**Proteome of normal-density neutrophils from human blood after surgery (rows 1–332 of 2989)**

Blood was drawn after surgery from patients in a cohort studied for the systemic inflammatory response that surgery can trigger. Normal-density neutrophils were taken from the granulocyte pellet after density-gradient separation. Major surgery mobilises neutrophils, including less mature forms, into the circulation.

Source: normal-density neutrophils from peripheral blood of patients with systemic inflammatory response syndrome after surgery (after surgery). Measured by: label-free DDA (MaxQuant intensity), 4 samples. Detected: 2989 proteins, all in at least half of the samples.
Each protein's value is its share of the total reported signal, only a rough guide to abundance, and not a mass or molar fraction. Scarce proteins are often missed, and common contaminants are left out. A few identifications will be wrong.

LTF, Lactotransferrin — 49000 ppm
MPO, Myeloperoxidase — 35000 ppm
ACTG1, Actin, cytoplasmic 2 — 26000 ppm
MYH9, Myosin-9 — 21000 ppm
LCP1, Plastin-2 — 20000 ppm
VIM, Vimentin — 16000 ppm
S100A9, Protein S100-A9 — 12000 ppm
CTSG, Cathepsin G — 12000 ppm
PKM, Pyruvate kinase PKM — 12000 ppm
ANXA1, Annexin A1 — 11000 ppm
SERPINB1, Leukocyte elastase inhibitor — 11000 ppm
ELANE, Neutrophil elastase — 11000 ppm
ACTN1, Alpha-actinin-1 — 10000 ppm
S100A8, Protein S100-A8 — 9900 ppm
PFN1, Profilin-1 — 9600 ppm
GAPDH, Glyceraldehyde-3-phosphate dehydrogenase — 9400 ppm
CFL1, Cofilin-1 — 9300 ppm
FLNA, Filamin-A — 9000 ppm
LDHA, L-lactate dehydrogenase A chain — 8400 ppm
ENO1, Alpha-enolase — 8200 ppm
MNDA, Myeloid cell nuclear differentiation antigen — 8100 ppm
H4C1, Histone H4 — 8000 ppm
MMP9, Matrix metalloproteinase-9 — 7900 ppm
ANXA3, Annexin A3 — 7700 ppm
LCN2, Neutrophil gelatinase-associated lipocalin — 7600 ppm
LYZ, Lysozyme C — 7500 ppm
GSN, Gelsolin — 7400 ppm
DEFA3/DEFA1, Neutrophil defensin 3 — 7000 ppm
CAT, Catalase — 6900 ppm
AZU1, Azurocidin — 6700 ppm
H2BC13/H2BC14/H2BC15/…, Histone H2B type 1-L — 6600 ppm
PGK1, Phosphoglycerate kinase 1 — 6500 ppm
ANXA6, Annexin A6 — 6500 ppm
ITGAM, Integrin alpha-M — 6400 ppm
H1-2, Histone H1.2 — 6200 ppm
PRTN3, Myeloblastin — 6200 ppm
BPI, Bactericidal permeability-increasing protein — 6100 ppm
MSN, Moesin — 6000 ppm
ARHGDIB, Rho GDP-dissociation inhibitor 2 — 6000 ppm
ITGB2, Integrin beta-2 — 6000 ppm
PYGL, Glycogen phosphorylase, liver form — 5700 ppm
YWHAZ, 14-3-3 protein zeta/delta — 5600 ppm
PGD, 6-phosphogluconate dehydrogenase, decarboxylating — 5400 ppm
H1-5, Histone H1.5 — 5300 ppm
CAP1, Adenylyl cyclase-associated protein 1 — 5200 ppm
CORO1A, Coronin-1A — 4900 ppm
TLN1, Talin-1 — 4800 ppm
LTA4H, Leukotriene A-4 hydrolase — 4800 ppm
TKT, Transketolase — 4800 ppm
G6PD, Glucose-6-phosphate 1-dehydrogenase — 4800 ppm
HSPA1B/HSPA1A, Heat shock 70 kDa protein 1B — 4400 ppm
TMSB4X, Thymosin beta-4 — 4300 ppm
P4HB, Protein disulfide-isomerase — 4200 ppm
GPI, Glucose-6-phosphate isomerase — 4100 ppm
RAC2, Ras-related C3 botulinum toxin substrate 2 — 3700 ppm
MYL6, Myosin light polypeptide 6 — 3700 ppm
IQGAP1, Ras GTPase-activating-like protein IQGAP1 — 3700 ppm
TUBB4B, Tubulin beta-4B chain — 3600 ppm
TALDO1, Transaldolase — 3600 ppm
VCL, Vinculin — 3500 ppm
H3-7, Histone H3-7 — 3500 ppm
ACTR3, Actin-related protein 3 — 3400 ppm
ALDOA, Fructose-bisphosphate aldolase A — 3300 ppm
STOM, Stomatin — 3200 ppm
PADI4, Protein-arginine deiminase type-4 — 3200 ppm
ACTC1/ACTA1, Actin, alpha cardiac muscle 1 — 3200 ppm
ARPC2, Actin-related protein 2/3 complex subunit 2 — 3100 ppm
HSPA8, Heat shock cognate 71 kDa protein — 3100 ppm
MMP8, Neutrophil collagenase — 3100 ppm
RNASE3, Eosinophil cationic protein — 3100 ppm
SPTAN1, Spectrin alpha chain, non-erythrocytic 1 — 3100 ppm
PPIA, Peptidyl-prolyl cis-trans isomerase A — 3100 ppm
GCA, Grancalcin — 2900 ppm
HMGB2, High mobility group protein B2 — 2900 ppm
H2AC6/H2AC25/H2AC4, Histone H2A type 1-C — 2800 ppm
ACTN4, Alpha-actinin-4 — 2700 ppm
GDI2, Rab GDP dissociation inhibitor beta — 2700 ppm
LMNB1, Lamin-B1 — 2600 ppm
GNAI2, Guanine nucleotide-binding protein G(i) subunit alpha-2 — 2600 ppm
PTPRC, Receptor-type tyrosine-protein phosphatase C — 2500 ppm
MYL12A/MYL12B/MYL9, Myosin regulatory light chain 12A — 2400 ppm
PTPN6, Tyrosine-protein phosphatase non-receptor type 6 — 2400 ppm
ARPC1B, Actin-related protein 2/3 complex subunit 1B — 2400 ppm
CYBB, NADPH oxidase 2 — 2400 ppm
HSP90AB1, Heat shock protein HSP 90-beta — 2300 ppm
HK3, Hexokinase-3 — 2300 ppm
CLTC, Clathrin heavy chain 1 — 2300 ppm
S100A12, Protein S100-A12 — 2300 ppm
TPI1, Triosephosphate isomerase — 2300 ppm
CAPZB, F-actin-capping protein subunit beta — 2200 ppm
APMAP, Adipocyte plasma membrane-associated protein — 2200 ppm
HP/HPR, Haptoglobin — 2200 ppm
WDR1, WD repeat-containing protein 1 — 2200 ppm
GSTP1, Glutathione S-transferase P — 2100 ppm
TPM3, Tropomyosin alpha-3 chain — 2100 ppm
CPNE3, Copine-3 — 2000 ppm
CAPG, Macrophage-capping protein — 2000 ppm
TUBA1B, Tubulin alpha-1B chain — 2000 ppm
HMGB1, High mobility group protein B1 — 1900 ppm
SPTBN1, Spectrin beta chain, non-erythrocytic 1 — 1900 ppm
ANXA11, Annexin A11 — 1900 ppm
NCF1/NCF1B/NCF1C, Neutrophil cytosol factor 1 — 1900 ppm
H3C15, Histone H3.2 — 1900 ppm
HNRNPA2B1, Heterogeneous nuclear ribonucleoproteins A2/B1 — 1800 ppm
MYO1F, Unconventional myosin-If — 1800 ppm
PGLYRP1, Peptidoglycan recognition protein 1 — 1800 ppm
EEF1A1/EEF1A1P5, Elongation factor 1-alpha 1 — 1700 ppm
PNP, Purine nucleoside phosphorylase — 1700 ppm
ACTR2, Actin-related protein 2 — 1700 ppm
H2BC21/H2BC3/H2BC17/…, Histone H2B type 2-E — 1700 ppm
CAMP, Cathelicidin antimicrobial peptide — 1700 ppm
GSS, Glutathione synthetase — 1700 ppm
S100A11, Protein S100-A11 — 1600 ppm
EEF2, Elongation factor 2 — 1600 ppm
DYSF, Dysferlin — 1500 ppm
ANXA5, Annexin A5 — 1500 ppm
HSP90B1, Endoplasmin — 1500 ppm
CLIC1, Chloride intracellular channel protein 1 — 1500 ppm
ARPC3, Actin-related protein 2/3 complex subunit 3 — 1500 ppm
RHOA/RHOC, Transforming protein RhoA — 1400 ppm
HSP90AA1, Heat shock protein HSP 90-alpha — 1400 ppm
CAPN1, Calpain-1 catalytic subunit — 1400 ppm
FERMT3, Fermitin family homolog 3 — 1400 ppm
RAP1B/RAP1BL, Ras-related protein Rap-1b — 1400 ppm
RAB7A, Ras-related protein Rab-7a — 1400 ppm
VAT1, Synaptic vesicle membrane protein VAT-1 homolog — 1400 ppm
OLFM4, Olfactomedin-4 — 1400 ppm
DYNC1H1, Cytoplasmic dynein 1 heavy chain 1 — 1400 ppm
UGP2, UTP--glucose-1-phosphate uridylyltransferase — 1300 ppm
GNB1, Guanine nucleotide-binding protein G(I)/G(S)/G(T) subunit beta-1 — 1300 ppm
PLBD1, Phospholipase B-like 1 — 1300 ppm
CAPZA1, F-actin-capping protein subunit alpha-1 — 1300 ppm
CALR, Calreticulin — 1300 ppm
ANXA4, Annexin A4 — 1300 ppm
UBA1, Ubiquitin-like modifier-activating enzyme 1 — 1300 ppm
PGM1, Phosphoglucomutase-1 — 1300 ppm
PGAM1, Phosphoglycerate mutase 1 — 1300 ppm
ALB, Albumin — 1300 ppm
S100P, Protein S100-P — 1300 ppm
VASP, Vasodilator-stimulated phosphoprotein — 1300 ppm
PRKDC, DNA-dependent protein kinase catalytic subunit — 1200 ppm
PDIA3, Protein disulfide-isomerase A3 — 1200 ppm
HSPA5, Endoplasmic reticulum chaperone BiP — 1200 ppm
PSAP, Prosaposin — 1200 ppm
CANX, Calnexin — 1200 ppm
NCF2, Neutrophil cytosol factor 2 — 1200 ppm
EHD1, EH domain-containing protein 1 — 1200 ppm
NAMPT, Nicotinamide phosphoribosyltransferase — 1100 ppm
LSP1, Lymphocyte-specific protein 1 — 1100 ppm
PPIB, Peptidyl-prolyl cis-trans isomerase B — 1100 ppm
CNN2, Calponin-2 — 1100 ppm
CALM2, Calmodulin — 1100 ppm
GSTO1, Glutathione S-transferase omega-1 — 1100 ppm
GBE1, 1,4-alpha-glucan-branching enzyme — 1100 ppm
ARPC4, Actin-related protein 2/3 complex subunit 4 — 1100 ppm
YWHAB, 14-3-3 protein beta/alpha — 1100 ppm
MACROH2A1, Core histone macro-H2A.1 — 1000 ppm
ARG1, Arginase-1 — 1000 ppm
ATP5F1B, ATP synthase F(1) complex subunit beta, mitochondrial — 1000 ppm
GMFG, Glia maturation factor gamma — 1000 ppm
HNRNPK, Heterogeneous nuclear ribonucleoprotein K — 1000 ppm
NCF4, Neutrophil cytosol factor 4 — 1000 ppm
S100A6, Protein S100-A6 — 1000 ppm
RAB1B/RAB1C, Ras-related protein Rab-1B — 1000 ppm
RNH1, Ribonuclease inhibitor — 1000 ppm
RAB27A, Ras-related protein Rab-27A — 990 ppm
PADI2, Protein-arginine deiminase type-2 — 980 ppm
PLEC, Plectin — 950 ppm
AMPD3, AMP deaminase 3 — 940 ppm
PDCD6IP, Programmed cell death 6-interacting protein — 930 ppm
PRDX5, Peroxiredoxin-5, mitochondrial — 920 ppm
ALOX5, Polyunsaturated fatty acid 5-lipoxygenase — 920 ppm
MGAM, Maltase-glucoamylase — 920 ppm
HNRNPD, Heterogeneous nuclear ribonucleoprotein D0 — 910 ppm
TXN, Thioredoxin — 910 ppm
SERPINB10, Serpin B10 — 900 ppm
ARF1, ADP-ribosylation factor 1 — 890 ppm
BASP1, Brain acid soluble protein 1 — 890 ppm
PRDX6, Peroxiredoxin-6 — 890 ppm
EFHD2, EF-hand domain-containing protein D2 — 880 ppm
RAB11B/RAB11A, Ras-related protein Rab-11B — 880 ppm
VCP, Transitional endoplasmic reticulum ATPase — 880 ppm
SYNE1, Nesprin-1 — 860 ppm
IDH2, Isocitrate dehydrogenase [NADP], mitochondrial — 860 ppm
RTN3, Reticulon-3 — 860 ppm
CYRIB, CYFIP-related Rac1 interactor B — 850 ppm
ATP5F1A, ATP synthase F(1) complex subunit alpha, mitochondrial — 850 ppm
FMNL1, Formin-like protein 1 — 840 ppm
LDHB, L-lactate dehydrogenase B chain — 830 ppm
TAGLN2, Transgelin-2 — 830 ppm
SERPINA1, Alpha-1-antitrypsin — 810 ppm
HP1BP3, Heterochromatin protein 1-binding protein 3 — 810 ppm
CYFIP2, Cytoplasmic FMR1-interacting protein 2 — 810 ppm
COTL1, Coactosin-like protein — 800 ppm
XRCC6, X-ray repair cross-complementing protein 6 — 780 ppm
PLCG2, 1-phosphatidylinositol 4,5-bisphosphate phosphodiesterase gamma-2 — 780 ppm
DOCK2, Dedicator of cytokinesis protein 2 — 770 ppm
GLIPR2, Golgi-associated plant pathogenesis-related protein 1 — 760 ppm
MDH1, Malate dehydrogenase, cytoplasmic — 760 ppm
DDX39B, Spliceosome RNA helicase DDX39B — 760 ppm
FGR, Tyrosine-protein kinase Fgr — 750 ppm
LBR, Delta(14)-sterol reductase LBR — 740 ppm
GANAB, Neutral alpha-glucosidase AB — 740 ppm
PSME1, Proteasome activator complex subunit 1 — 730 ppm
CDC42, Cell division control protein 42 homolog — 730 ppm
FLII, Protein flightless-1 homolog — 720 ppm
GYG1, Glycogenin-1 — 710 ppm
HNRNPU, Heterogeneous nuclear ribonucleoprotein U — 710 ppm
ACLY, ATP-citrate synthase — 700 ppm
CD63, CD63 antigen — 700 ppm
RNPEP, Aminopeptidase B — 700 ppm
PPP1CA, Serine/threonine-protein phosphatase PP1-alpha catalytic subunit — 700 ppm
GRN, Progranulin — 700 ppm
ERO1A, ERO1-like protein alpha — 700 ppm
DNAJA2, DnaJ homolog subfamily A member 2 — 700 ppm
KPNB1, Importin subunit beta-1 — 690 ppm
FLOT1, Flotillin-1 — 690 ppm
MDH2, Malate dehydrogenase, mitochondrial — 690 ppm
ATP6V1A, V-type proton ATPase catalytic subunit A — 690 ppm
ADSS2, Adenylosuccinate synthetase isozyme 2 — 680 ppm
H2AZ2/H2AZ1, Histone H2A.V — 680 ppm
RAN, GTP-binding nuclear protein Ran — 680 ppm
ARHGDIA, Rho GDP-dissociation inhibitor 1 — 670 ppm
FTL, Ferritin light chain — 670 ppm
YWHAH, 14-3-3 protein eta — 640 ppm
EIF4A1, Eukaryotic initiation factor 4A-I — 640 ppm
CLC, Galectin-10 — 630 ppm
LAMP2, Lysosome-associated membrane glycoprotein 2 — 620 ppm
MVP, Major vault protein — 620 ppm
DNAJC13, DnaJ homolog subfamily C member 13 — 620 ppm
CYP4F3, Cytochrome P450 4F3 — 620 ppm
GSTM1, Glutathione S-transferase Mu 1 — 620 ppm, seen in 2 of 4
HNRNPM, Heterogeneous nuclear ribonucleoprotein M — 610 ppm
GRB2, Growth factor receptor-bound protein 2 — 610 ppm
CD59, CD59 glycoprotein — 600 ppm
GYS1, Glycogen [starch] synthase, muscle — 600 ppm
RPS27A, Ubiquitin-ribosomal protein eS31 fusion protein — 590 ppm
SFPQ, Splicing factor, proline- and glutamine-rich — 590 ppm
PLIN3, Perilipin-3 — 590 ppm
EEF1G, Elongation factor 1-gamma — 590 ppm
CPNE1, Copine-1 — 580 ppm
PCBP1, Poly(rC)-binding protein 1 — 580 ppm
NME2, Nucleoside diphosphate kinase B — 580 ppm
HNRNPL, Heterogeneous nuclear ribonucleoprotein L — 580 ppm
GSR, Glutathione reductase, mitochondrial — 580 ppm
CHIT1, Chitotriosidase-1 — 570 ppm
XRCC5, X-ray repair cross-complementing protein 5 — 570 ppm
VPS35, Vacuolar protein sorting-associated protein 35 — 570 ppm
CHI3L1, Chitinase-3-like protein 1 — 560 ppm
UNC13D, Protein unc-13 homolog D — 560 ppm
TWF2, Twinfilin-2 — 550 ppm
RPN1, Dolichyl-diphosphooligosaccharide--protein glycosyltransferase subunit 1 — 550 ppm
PRKCD, Protein kinase C delta type — 550 ppm
PARK7, Parkinson disease protein 7 — 550 ppm
STAT3, Signal transducer and activator of transcription 3 — 540 ppm
NBEAL2, Neurobeachin-like protein 2 — 540 ppm
ANPEP, Aminopeptidase N — 540 ppm
LAMP1, Lysosome-associated membrane glycoprotein 1 — 540 ppm
DNM2, Dynamin-2 — 540 ppm
CCT8, T-complex protein 1 subunit theta — 530 ppm
PGM2, Phosphopentomutase — 530 ppm
RTN4, Reticulon-4 — 530 ppm
ACSL1, Long-chain-fatty-acid--CoA ligase 1 — 530 ppm
FLOT2, Flotillin-2 — 530 ppm
UBE2N, Ubiquitin-conjugating enzyme E2 N — 520 ppm
PPP2R1A, Serine/threonine-protein phosphatase 2A 65 kDa regulatory subunit A alpha isoform — 520 ppm
HCK, Tyrosine-protein kinase HCK — 520 ppm
OSTF1, Osteoclast-stimulating factor 1 — 520 ppm
MAPK1, Mitogen-activated protein kinase 1 — 510 ppm
HNRNPA1/HNRNPA1L2, Heterogeneous nuclear ribonucleoprotein A1 — 510 ppm
CEACAM1, Cell adhesion molecule CEACAM1 — 510 ppm
ICAM3, Intercellular adhesion molecule 3 — 510 ppm
SLC25A5, ADP/ATP translocase 2 — 500 ppm
YWHAE, 14-3-3 protein epsilon — 500 ppm
ORM1, Alpha-1-acid glycoprotein 1 — 500 ppm
NPEPPS, Puromycin-sensitive aminopeptidase — 500 ppm
MAPK14, Mitogen-activated protein kinase 14 — 500 ppm
DDX17, Probable ATP-dependent RNA helicase DDX17 — 500 ppm
TPP1, Tripeptidyl-peptidase 1 — 500 ppm
PAK2, Serine/threonine-protein kinase PAK 2 — 490 ppm
NAGK, N-acetyl-D-glucosamine kinase — 490 ppm
RNASE2, Non-secretory ribonuclease — 490 ppm
ALOX5AP, Arachidonate 5-lipoxygenase-activating protein — 480 ppm
RAB5C, Ras-related protein Rab-5C — 480 ppm
APOBR, Apolipoprotein B receptor — 480 ppm
AHCY, Adenosylhomocysteinase — 480 ppm
CAB39, Calcium-binding protein 39 — 480 ppm
UTRN, Utrophin — 470 ppm
SYK, Tyrosine-protein kinase SYK — 470 ppm
NAPRT, Nicotinate phosphoribosyltransferase — 470 ppm
ASAH1, Acid ceramidase — 470 ppm
YWHAQ, 14-3-3 protein theta — 470 ppm
MIF, Macrophage migration inhibitory factor — 460 ppm
PFKL, ATP-dependent 6-phosphofructokinase, liver type — 460 ppm
NSF, Vesicle-fusing ATPase — 460 ppm
HIVEP3, Transcription factor HIVEP3 — 460 ppm
HDGF, Hepatoma-derived growth factor — 460 ppm
PRAM1, PML-RARA-regulated adapter molecule 1 — 460 ppm
STXBP2, Syntaxin-binding protein 2 — 460 ppm
ATP2A3, Sarcoplasmic/endoplasmic reticulum calcium ATPase 3 — 450 ppm
CCT3, T-complex protein 1 subunit gamma — 450 ppm
CFP, Properdin — 450 ppm
SIRPA/SIRPB1, Tyrosine-protein phosphatase non-receptor type substrate 1 — 450 ppm
RETN, Resistin — 450 ppm
ALDOC, Fructose-bisphosphate aldolase C — 440 ppm
ANXA7, Annexin A7 — 440 ppm
CAPNS1, Calpain small subunit 1 — 440 ppm
ENO2, Gamma-enolase — 440 ppm
COPA, Coatomer subunit alpha — 440 ppm
LMNB2, Lamin-B2 — 440 ppm
HNRNPA3, Heterogeneous nuclear ribonucleoprotein A3 — 440 ppm
ZYX, Zyxin — 430 ppm
STK4, Serine/threonine-protein kinase 4 — 430 ppm
ARHGEF1, Rho guanine nucleotide exchange factor 1 — 430 ppm
AP1B1, AP-1 complex subunit beta-1 — 430 ppm
DHX9, ATP-dependent RNA helicase A — 430 ppm
MAGT1, Dolichyl-diphosphooligosaccharide--protein glycosyltransferase subunit MAGT1 — 430 ppm, seen in 2 of 4
ATP6V1B2, V-type proton ATPase subunit B, brain isoform — 420 ppm
SLC2A3/SLC2A14, Solute carrier family 2, facilitated glucose transporter member 3 — 420 ppm
HADHA, Trifunctional enzyme subunit alpha, mitochondrial — 420 ppm
SUN2, SUN domain-containing protein 2 — 420 ppm
PYCARD, Apoptosis-associated speck-like protein containing a CARD — 420 ppm
GGH, Gamma-glutamyl hydrolase — 410 ppm
BST1, ADP-ribosyl cyclase/cyclic ADP-ribose hydrolase 2 — 410 ppm
ARHGAP1, Rho GTPase-activating protein 1 — 410 ppm
IQGAP2, Ras GTPase-activating-like protein IQGAP2 — 410 ppm
ARRB2, Beta-arrestin-2 — 410 ppm
RHOG, Rho-related GTP-binding protein RhoG — 410 ppm
DIAPH1, Protein diaphanous homolog 1 — 410 ppm
CBX3, Chromobox protein homolog 3 — 410 ppm
APEX1, DNA repair nuclease/redox regulator APEX1 — 400 ppm
HCLS1, Hematopoietic lineage cell-specific protein — 400 ppm

Lactotransferrin and myeloperoxidase lead, followed by actin, myosin-9, plastin-2 and vimentin. Granule proteins such as cathepsin G, neutrophil elastase, MMP9, lipocalin-2, lysozyme and defensins are prominent, typical of mature neutrophils.